## Small integral membrane protein 20 (SMIM20), Homo sapiens

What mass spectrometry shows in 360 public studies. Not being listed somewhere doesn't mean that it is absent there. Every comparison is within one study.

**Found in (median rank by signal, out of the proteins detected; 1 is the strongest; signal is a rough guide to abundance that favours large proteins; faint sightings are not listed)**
glioblastoma stem cells — no. 260 of 2500 (1 study)
PEO1 cells — no. 1100 of 6300 (1 study)
heart — no. 840 of 3100 (2 studies, 770 to 910)
bile duct — no. 1100 of 4600 (1 study)
double-positive cells — no. 1200 of 5800 (1 study)
neurons — no. 1200 of 5800 (1 study)
telencephalic organoids — no. 1300 of 5900 (1 study)
primary hepatocytes — no. 1300 of 5400 (2 studies, 1200 to 1500)
HK-2 cells — no. 1300 of 4600 (2 studies, 1000 to 1500)
rectal cancer — no. 1200 of 4000 (1 study)
H1299 cells — no. 1600 of 7300 (3 studies, 1200 to 2800)
HCT-15 cells — no. 1500 of 5900 (2 studies, 1000 to 2000)
SK-N-BE(2) cells — no. 1800 of 7600 (1 study)
heart left ventricle — no. 1600 of 5500 (3 studies, 540 to 1800)
SW1463 cells — no. 2000 of 8600 (1 study)
lung adenocarcinoma cells — no. 1800 of 7100 (2 studies)
A375 cells — no. 1900 of 8000 (5 studies, 1700 to 4500)
iPSC-derived cardiomyocytes — no. 1800 of 6500 (3 studies, 1500 to 2000)
left atrial appendage — no. 1000 of 2200 (1 study)
Huh7 cells (Homo sapiens with Dengue virus) — no. 960 of 1800 (1 study)
jejunal enteroids — no. 1900 of 6700 (1 study)
OV231 cells — no. 1900 of 7200 (1 study)
A375R cells — no. 1800 of 5600 (1 study)
jejunal enterocytes — no. 1800 of 6200 (1 study)
interventricular septum — no. 1800 of 5400 (1 study)
H460 cells — no. 2000 of 6500 (1 study)
MV4-11 cells — no. 2100 of 7400 (3 studies, 1200 to 4200)
iPSC-derived microglia — no. 1800 of 5000 (2 studies, 1200 to 2300)
left ventricle — no. 1800 of 5000 (5 studies, 680 to 2500)
leukemic stem/progenitor cells — no. 2300 of 7800 (1 study)
SK-N-BE(2)-C cells — no. 1800 of 4700 (1 study)
kidney organoids — no. 1500 of 3500 (1 study)
Huh7 cells (Homo sapiens with Poliovirus) — no. 1100 of 1800 (1 study)
glioblastoma — no. 2100 of 6400 (3 studies, 1700 to 4200)
KM12 cells — no. 2200 of 6700 (1 study)
liver — no. 1900 of 5100 (10 studies, middle half 1500 to 2100)
neural stem cells — no. 2400 of 8400 (2 studies, 2200 to 2700)
adrenal gland — no. 2100 of 6300 (3 studies, 1200 to 2300)
colorectal adenoma — no. 1900 of 5200 (2 studies, 840 to 3000)
exocrine pancreas — no. 2100 of 5800 (2 studies, 1300 to 2800)
chronic lymphocytic leukemia cells — no. 1700 of 4000 (2 studies, 1400 to 2000)
mobilized peripheral blood CD34+ cells — no. 2500 of 8300 (1 study)
amniotic fluid cells — no. 1400 of 2700 (1 study)
PC-3 cells — no. 2400 of 7600 (3 studies, 2300 to 3900)
HepaRG cells — no. 1300 of 2200 (2 studies, 1200 to 1500)
ovarian tumor — no. 2700 of 8900 (1 study)
pluripotent stem cells — no. 2100 of 5600 (1 study)
sperm — no. 2400 of 6800 (2 studies, 2100 to 2600)
HAP1 cells — no. 2500 of 7300 (6 studies, 1300 to 6500)
hepatocytes — no. 2000 of 4800 (4 studies, 1500 to 2400)
22Rv1 cells — no. 2100 of 5400 (4 studies, 1200 to 2600)
substantia nigra — no. 2100 of 5000 (2 studies, 1200 to 2900)
Huh7 cells — no. 2500 of 7400 (9 studies, middle half 1200 to 4200)
H441 cells — no. 2600 of 7700 (2 studies, 2300 to 2900)
skeletal muscle — no. 1600 of 3100 (8 studies, middle half 1000 to 2000)
dermal fibroblasts — no. 2500 of 7100 (2 studies, 1800 to 3200)
LNCaP cells — no. 2400 of 6400 (4 studies, 1900 to 3900)
temporal cortex — no. 2200 of 5300 (1 study)
Jurkat cells — no. 2500 of 7000 (6 studies, 610 to 4100)
HepG2 cells — no. 2700 of 7800 (9 studies, middle half 2300 to 3600)
monocyte-derived macrophages — no. 2400 of 5900 (3 studies, 730 to 2500)
CD4+ T cells — no. 2700 of 7700 (2 studies, 2100 to 3300)
induced pluripotent stem cells — no. 2800 of 8000 (7 studies, 1600 to 5900)
pancreatic islets — no. 2600 of 6900 (1 study)
cerebral organoids — no. 2700 of 7500 (3 studies, 2000 to 4600)
proximal tubular epithelial cells — no. 2500 of 6400 (1 study)
RD cells — no. 2800 of 7700 (2 studies, 2100 to 3400)
neural progenitor cells — no. 2700 of 7300 (3 studies, 790 to 3800)
NT2 cells — no. 2500 of 6100 (2 studies, 1400 to 3500)
myotubes — no. 1900 of 3700 (2 studies, 1200 to 2600)
anterior lens capsule — no. 2300 of 5500 (1 study)
NUGC-4 cells — no. 1500 of 2300 (1 study)
OVCAR-3 cells — no. 3000 of 8700 (2 studies, 1500 to 4400)
induced hepatocytes — no. 2400 of 5900 (1 study)
Merkel cell carcinoma xenograft tumor (Homo sapiens with Mus musculus) — no. 3300 of 11000 (1 study)
skin — no. 2400 of 5400 (1 study)
patient-derived tumoroids — no. 2600 of 6600 (1 study)
LNCaP AI cells — no. 2700 of 6700 (1 study)
blood outgrowth endothelial cells — no. 3000 of 8300 (1 study)
colorectal tumor — no. 3100 of 8000 (2 studies, 2700 to 3400)
skeletal muscle myotubes — no. 2000 of 3600 (1 study)
soleus muscle — no. 2100 of 3600 (1 study)
breast — no. 2900 of 7300 (1 study)
SH-SY5Y cells — no. 3000 of 7500 (5 studies, 1600 to 4600)
SaOS-2 cells — no. 2600 of 5400 (2 studies, 590 to 4500)
HD-MB03 cells — no. 2300 of 4300 (2 studies, 2100 to 2500)
AML cells — no. 2600 of 5400 (2 studies, 2000 to 3100)
kidney endothelial cells — no. 3200 of 8500 (1 study)
HEL cells — no. 2600 of 5500 (1 study)
HEK293 Flp-In cells — no. 3300 of 8400 (1 study)
iPSC-derived astrocytes — no. 2900 of 6800 (2 studies, 2500 to 3400)
left atrium — no. 2600 of 5300 (1 study)
lung endothelial cells — no. 3300 of 8500 (1 study)
HCT116 cells — no. 3000 of 6700 (13 studies, middle half 2000 to 3500)
germinal vesicle oocytes — no. 2800 of 6000 (1 study)
lung tumor — no. 3000 of 6800 (2 studies, 2900 to 3100)
liver metastasis — no. 3100 of 7000 (1 study)
EA.hy926 cells — no. 3300 of 7900 (2 studies, 2700 to 3900)
jejunal mucosa — no. 3000 of 6400 (1 study)
CD8+ CAR-T cells — no. 3000 of 6400 (1 study)
endothelial colony forming cells — no. 3400 of 8300 (1 study)
2-cell embryo — no. 2900 of 6100 (1 study)
HGEK-16 gingival keratinocytes — no. 2100 of 3100 (1 study)
medulloblastoma tumor — no. 3500 of 8300 (1 study)
HUVEC — no. 3600 of 8900 (2 studies, 2800 to 4300)
pancreas — no. 3000 of 6300 (2 studies, 2200 to 3800)
HGEK-16 gingival keratinocytes (Homo sapiens with Aggregatibacter aphrophilus with Aggregatibacter actinomycetemcomitans) — no. 2200 of 3300 (1 study)
K562 cells — no. 3200 of 6900 (6 studies, 1900 to 3600)
kidney — no. 2200 of 3200 (1 study)
aortic endothelial cells — no. 3600 of 8600 (1 study)
SK-OV-3 cells — no. 2400 of 3900 (1 study)
AGS cells — no. 2800 of 5300 (3 studies, 2800 to 3500)
right atrium — no. 2800 of 5200 (2 studies, 2800 to 2900)
MEG-01 cells — no. 3400 of 7400 (1 study)
bone marrow plasma cells — no. 2800 of 4900 (2 studies, 2300 to 3200)
kidney cortex — no. 2700 of 4600 (2 studies, 1700 to 3700)
valve interstitial cells — no. 3400 of 7600 (1 study)
DU145 cells — no. 3100 of 6200 (2 studies, 2500 to 3700)
A2780 cells — no. 3500 of 7600 (2 studies, 2700 to 4200)
MCF-7 cells — no. 3100 of 5900 (5 studies, 2300 to 4500)
brain endothelial cells — no. 3700 of 8500 (1 study)
liver endothelial cells — no. 3700 of 8400 (1 study)
embryonic stem cells — no. 3400 of 7200 (5 studies, 1400 to 4800)
cardiac organoids — no. 2900 of 5100 (2 studies, 2200 to 3600)
cardiac endothelial cells — no. 3800 of 8400 (1 study)
LX-2 cells — no. 3500 of 7300 (2 studies, 2900 to 4200)
aortic valve — no. 2600 of 3800 (1 study)
skin tumor — no. 3300 of 6500 (1 study)
bone marrow mesenchymal stromal cells — no. 2900 of 4800 (2 studies, 1800 to 4000)
medulloblastoma — no. 3700 of 7700 (2 studies, 3400 to 3900)
RH36 cells — no. 2700 of 4300 (1 study)
PSN1 cells — no. 4000 of 8900 (1 study)
VL-17A cells — no. 3300 of 6100 (1 study)
MCF10A cells — no. 3600 of 7400 (3 studies, 2500 to 5000)
HEK293T cells — no. 3800 of 8100 (8 studies, middle half 3400 to 4600)
articular chondrocytes — no. 3600 of 7200 (1 study)
cholangiocytes — no. 3700 of 7500 (1 study)
HEK293 cells — no. 3600 of 7200 (16 studies, middle half 2900 to 4400)
fibroblasts — no. 3200 of 5700 (2 studies, 1900 to 4500)
iPSC-derived midbrain progenitor cells — no. 3600 of 6700 (1 study)
HSMM-C3 cells — no. 2800 of 4100 (1 study)
iPSC-derived dopaminergic neurons — no. 4100 of 8800 (1 study)
transplanted colon organoids — no. 3600 of 6700 (1 study)
Caco-2 cells — no. 3200 of 5200 (1 study)
synovial fibroblasts — no. 3400 of 6000 (1 study)
SW480 cells — no. 3900 of 7500 (2 studies, 1700 to 6000)
glioma stem cells — no. 4100 of 8500 (2 studies, 4100 to 4200)
PANC-1 cells — no. 3800 of 7200 (2 studies, 3200 to 4400)
N/TERT-1 keratinocytes — no. 3800 of 6900 (1 study)
Huh7 cells (Homo sapiens with MERS coronavirus) — no. 3800 of 6900 (1 study)
hepatic stellate cells — no. 3700 of 6400 (1 study)
THP-1 macrophages — no. 3400 of 5500 (3 studies, 2000 to 3700)
OV81.2 cells — no. 3900 of 7200 (1 study)
colon goblet cells — no. 3800 of 6800 (1 study)
QBI-293 cells — no. 3900 of 7000 (1 study)
DLD-1 cells — no. 4400 of 8900 (3 studies, 3900 to 4700)
OVCAR-8 cells — no. 3700 of 6000 (1 study)
Capan-2 cells — no. 3300 of 4900 (1 study)
Huh7 cells (Homo sapiens with SARS coronavirus) — no. 3800 of 6500 (1 study)
hippocampus — no. 3500 of 5300 (1 study)
microglia — no. 4100 of 7200 (1 study)
HT-29 cells — no. 4600 of 9100 (3 studies, 4600 to 5000)
fibroblasts (Homo sapiens with Human betaherpesvirus 5) — no. 4000 of 6900 (1 study)
NCI-H2030 cells — no. 3900 of 6200 (1 study)
pericytes (Homo sapiens with Severe acute respiratory syndrome coronavirus 2) — no. 4000 of 6500 (1 study)
foreskin fibroblasts — no. 4700 of 9000 (1 study)
A673 cells — no. 3900 of 6300 (1 study)
liver sinusoidal endothelial cells — no. 4100 of 6800 (1 study)
HT-1080 cells — no. 4500 of 8200 (3 studies, 1800 to 5700)
OPM-2 cells — no. 4500 of 8100 (1 study)
A549 cells — no. 4500 of 8000 (7 studies, 2300 to 4800)
THP-1 cells — no. 4100 of 6400 (3 studies, 2800 to 4900)
TT cells — no. 4600 of 8100 (1 study)
pericytes (Homo sapiens with Human immunodeficiency virus 1 with Severe acute respiratory syndrome coronavirus 2) — no. 4100 of 6500 (1 study)
LPS141 cells — no. 4200 of 6600 (1 study)
lentoid bodies — no. 4800 of 8700 (1 study)
T47D cells — no. 4000 of 5900 (1 study)
colon organoids — no. 4500 of 7500 (1 study)
IMR-90 cells — no. 4500 of 7500 (1 study)
trophectoderm-like cells — no. 4800 of 8600 (1 study)
GAMG cells — no. 4500 of 7400 (1 study)
BT-20 cells — no. 4700 of 8100 (1 study)
U2OS cells — no. 4800 of 8300 (4 studies, 3200 to 5100)
K029A cells — no. 4200 of 6300 (1 study)
NCI-H660 cells — no. 5100 of 9500 (1 study)
peripheral blood leukemia cells — no. 4000 of 5800 (1 study)
WM239A cells — no. 4500 of 7200 (1 study)
NCI-H929 cells — no. 4900 of 8500 (1 study)
SKOV3-IP1 cells — no. 4200 of 6300 (1 study)
HFFF-TERT fibroblasts (Homo sapiens with human cytomegalovirus) — no. 4600 of 7300 (1 study)
MCF7 and T47D cells — no. 4600 of 7400 (1 study)
MDA-MB-468 cells — no. 4600 of 7400 (2 studies, 2800 to 6400)
enteroids — no. 4300 of 6300 (1 study)
MDA-MB-231 cells — no. 5200 of 9300 (3 studies, 1900 to 5800)
T-ALL cells — no. 4700 of 7500 (1 study)
iPSC-derived neurons — no. 4500 of 6900 (5 studies, 2400 to 5700)
prefrontal cortex — no. 5100 of 8500 (1 study)
LS180 cells — no. 5700 of 11000 (1 study)
head and neck squamous cell carcinoma tumor — no. 5300 of 9200 (1 study)
iPSC-derived cardiac cells — no. 4600 of 6800 (1 study)
MD55A3 cells — no. 4900 of 7700 (1 study)
lung — no. 5500 of 9800 (2 studies, 4600 to 6500)
prostate cancer cells — no. 5500 of 9600 (1 study)
SNU-C5 cells — no. 5000 of 8000 (1 study)
GSC456 glioblastoma stem cells — no. 4700 of 7000 (1 study)
SNU-C5 cells (Homo sapiens with Escherichia coli) — no. 5400 of 9100 (1 study)
1321N1 cells — no. 5900 of 11000 (1 study)
U-87 MG cells — no. 5200 of 7900 (2 studies, 5000 to 5400)
SU.86.86 cells — no. 5200 of 7900 (1 study)
cultured cancer cells — no. 5500 of 8300 (1 study)
MIA PaCa-2 cells — no. 5600 of 8600 (1 study)
ARPE-19 cells — no. 5700 of 8300 (1 study)
embryoid bodies — no. 6200 of 9500 (1 study)
SK-MEL-28 cells — no. 6800 of 11000 (1 study)

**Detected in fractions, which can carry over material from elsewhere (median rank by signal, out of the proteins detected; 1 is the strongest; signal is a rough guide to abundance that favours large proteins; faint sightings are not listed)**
P493-6 cells, membranes — no. 200 of 2700 (1 study)
U2OS cells, mitochondria-enriched membranes — no. 580 of 3900 (1 study)
HCT116 cells, mitochondria — no. 530 of 2700 (1 study)
SK-N-BE(2)-C cells, plasma membrane — no. 790 of 4900 (1 study)
Kelly cells, plasma membrane — no. 670 of 3400 (1 study)
HEK293T cells, mitochondria — no. 610 of 2700 (1 study)
induced pluripotent stem cells, mitochondria-enriched membranes — no. 680 of 3300 (1 study)
fibroblasts, mitochondria-enriched membranes — no. 720 of 3100 (1 study)
SH-SY5Y cells, plasma membrane — no. 960 of 4600 (1 study)
HAP1 cells, mitochondria — no. 740 of 2700 (1 study)
SK-N-AS cells, plasma membrane — no. 1200 of 4400 (1 study)
neuroblastoma xenograft, plasma membrane — no. 1200 of 4300 (1 study)

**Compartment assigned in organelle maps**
mitochondrion — U2OS cells, NCI-H1568 cells, NCI-H1975 cells, NCI-H2009 cells, NCI-H727 cells, Flp-In 293 cells, MRC-5 cells, HEK293 cells, iNeurons

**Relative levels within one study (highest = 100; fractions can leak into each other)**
LCC2 cells 100, HCC1569 cells 97, HCC70 cells 77, BT-549 cells 76, down to SK-BR-3 cells 50
MDA-MB-468 cells 100, HCC1599 cells 100, MDA-MB-231 cells 67, SUM185PE cells 60, down to HCC2157 cells 43
hepatocytes 100, Kupffer cells 39, hepatic stellate cells 22, liver sinusoidal endothelial cells 13
SK-MEL-1 cells 100, A375 cells 59, RPMI-7951 cells 47, SK-MEL-3 cells 43, down to SH-4 cells 8
MN-60 cells 100, KARPAS-45 cells 91, NALL-1 cells 83, ALL-PO cells 81, down to COG-LL-394h cells 8
Huh7 cells 100, Hep3B cells 88, HuH-1 cells 72, HLF cells 60, down to SNU-387 cells 11
Huh7 cells 100, Hep3B cells 88, HuH-1 cells 72, HLF cells 60, down to PH5CM-LTb1 cells 10
fractions of neural stem cells: whole 100, cytosol 66, nucleus 41
fractions of MDA-MB-231 cells: motile vesicles 100, blebbisomes 68, large extracellular vesicles 35

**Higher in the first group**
PR8 wild-type influenza A virus infection vs mock [human A549 cells]: 1.9-fold (n=6)
adipogenic differentiation (14 days) vs undifferentiated [human bone marrow-derived mesenchymal stromal cells expanded in culture]: 2.3-fold (n=5)
directed maturation protocol vs serum-free protocol [human pluripotent stem cell-derived cardiac organoids]: 1.8-fold (n=4)
conversion into adipocyte-like cells vs non-converted fibroblasts [normal human dermal fibroblasts cultured in vitro]: 4.9-fold (n=6)
5 µM FRB44 vs untreated [patient-derived GNS166 glioma stem cells cultured as adherent neural stem cell cultures]: 1.6-fold (n=4)
CerS6-Flag transfection vs empty vector [human HEK293T cells]: 1.5-fold (n=4)
cysteine-free medium vs complete medium (24 h) [human HEK293T cells]: 2.4-fold (n=4)
Torin2 (24 h) vs DMSO [human HMC3 microglial cells]: 1.8-fold (n=3)
MERS-CoV infection (24 h) vs mock [human Huh7 hepatoma cells]: 1.5-fold (n=3)
Inflachromene (5 days) vs untreated [proliferative early-passage human IMR90 lung fibroblasts]: 2.2-fold (n=3)
induced hepatocytes vs iPSCs, both control [induced hepatocytes differentiated from human iPSCs in culture vs human induced pluripotent stem cells]: 2.8-fold (n=5)
chronic BRAF-inhibitor resistant vs parental, both DMSO-treated [human K029A melanoma cells]: 2.5-fold (n=3)
LNCaP prostate cancer cells vs benign RWPE-1 cells, both in MEM [human LNCaP prostate cancer cells vs human RWPE-1 benign prostate epithelial cells]: 1.7-fold (n=3)
long-term estrogen-deprived (LTED) vs parental, both serum-starved and unstimulated [human MCF7 breast cancer cells]: 4.8-fold (n=3)
long-term estrogen deprivation vs parental regular medium [human MCF7 breast cancer cells]: 4.5-fold (n=3)
formalin-fixed paraffin-embedded vs fresh frozen preservation [WHO grade I meningioma tumour tissue from patients]: 2.2-fold (n=8)
EZH2 inhibitor vs DMSO [human OCI-Ly18 diffuse large B cell lymphoma cells]: 1.6-fold (n=4)
DOT1L inhibitor plus EZH2 inhibitor vs DMSO [human OCI-Ly18 diffuse large B cell lymphoma cells]: 1.7-fold (n=4)
PRLX-93936 (500 nM, 10 h) vs DMSO [human PANC-1 pancreatic cancer cells]: 1.5-fold (n=3)
day 59 duct-like organoids vs day 13 pancreatic progenitors [pancreatic cells differentiated in vitro from human embryonic stem cell line HUES8]: 1.8-fold (n=3)
rosiglitazone vs DMSO (8 days) [in vitro differentiated human SGBS adipocytes]: 1.8-fold (n=3)
10 µM TBBPS vs DMSO (8 days) [in vitro differentiated human SGBS adipocytes]: 1.8-fold (n=4)
10 µM TCBPA vs DMSO (8 days) [in vitro differentiated human SGBS adipocytes]: 1.7-fold (n=4)
differentiated vs undifferentiated, wild type [human SH-SY5Y neuroblastoma cells]: 2.1-fold (n=3)
VZV infection (22 h) vs uninfected [human SK-N-BE2 neuroblastoma cells]: quantified only in VZV 22 h (n=4)
VZV infection (30 h) vs uninfected [human SK-N-BE2 neuroblastoma cells]: quantified only in VZV 30 h (n=4)
Semliki Forest virus infection vs mock [human THP-1 cells]: 1.9-fold (n=4)
PMA-differentiated M0 macrophages vs undifferentiated THP-1 monocytes [PMA-differentiated human THP-1 macrophages vs human THP-1 cells]: 3.6-fold (n=3)
TBXT-inhibiting DARPin D4 vs control DARPin E3_5, both with non-targeting sgRNA [human UM-Chor1 chordoma cells expressing Cas9]: 2.6-fold (n=3)
TBXT-inhibiting DARPin D4 vs control DARPin E3_5, both with IGFBP3 knockout [human UM-Chor1 chordoma cells expressing Cas9]: 2-fold (n=3)
etoposide-resistant WERI-ETOR vs parental WERI-RB1 [human WERI-RB1 retinoblastoma cells]: 3.6-fold (n=5)

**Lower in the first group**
nsp15 K290A EndoU mutant vs wild-type SARS-CoV-2 (72 h) [human stem cell-derived lung alveolar type II epithelial cells]: 1.6-fold (n=3)
3D culture vs 2D culture [human C3A hepatocellular carcinoma cells]: 1.5-fold (n=3)
ancestral SARS-CoV-2 (3 days) vs not infected [human Calu-3 lung adenocarcinoma cells]: 1.4-fold (n=3)
development group (neonates and infants) vs children and adults [brain microvessels isolated from post-mortem human cortex]: 2.8-fold (n=10)
14 days on 2D polystyrene vs day 0 [CD34-positive hematopoietic stem cells from mobilized peripheral blood of healthy donors, expanded in vitro]: 1.8-fold (n=4)
day 17 of differentiation vs day 0 [human induced pluripotent stem cells differentiated into keratinocytes in culture]: 3-fold (n=5)
day 3 of neuronal differentiation vs undifferentiated iPSCs [human KOLF2.1J iPSCs differentiated into neurons in culture]: 2.1-fold (n=5)
day 7 of neuronal differentiation vs undifferentiated iPSCs [human KOLF2.1J iPSCs differentiated into neurons in culture]: 1.8-fold (n=5)
day 10 of neuronal differentiation vs undifferentiated iPSCs [human KOLF2.1J iPSCs differentiated into neurons in culture]: 2-fold (n=5)
day 14 of neuronal differentiation vs undifferentiated iPSCs [human KOLF2.1J iPSCs differentiated into neurons in culture]: 2-fold (n=5); this study has 2 more such comparisons
day 4 of differentiation vs day 0 iPSCs [human Ff-I01 iPSCs differentiated into hepatocyte-like cells in 2D culture]: 1.7-fold (n=2)
100 nM CG-428 (2 h) vs DMSO [human KM-12 colorectal cancer cells]: 1.8-fold (n=3)
48 h after enzymatic dissociation vs undissociated monolayer [human induced pluripotent stem cell-derived retinal pigment epithelium monolayers]: 1.3-fold (n=3)

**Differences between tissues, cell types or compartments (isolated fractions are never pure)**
membrane/organelle fraction vs cytosol, resting cells [Homo sapiens CD4+ T cells]: 2.8-fold higher (n=3)
foreskin fibroblasts vs HS980 embryonic stem cells [Homo sapiens]: 1.3-fold higher (n=3)
hepatic stellate cells vs hepatocytes [Homo sapiens]: 4.4-fold lower (n=3)
liver sinusoidal endothelial cells vs hepatocytes [Homo sapiens]: 7.5-fold lower (n=3)
MoVes vs small EVs [extracellular vesicles from human MDA-MB-231 breast cancer cells]: quantified only in MoVes (n=3)
nucleus vs whole cell input [human neural stem cells]: 2.4-fold lower (n=4)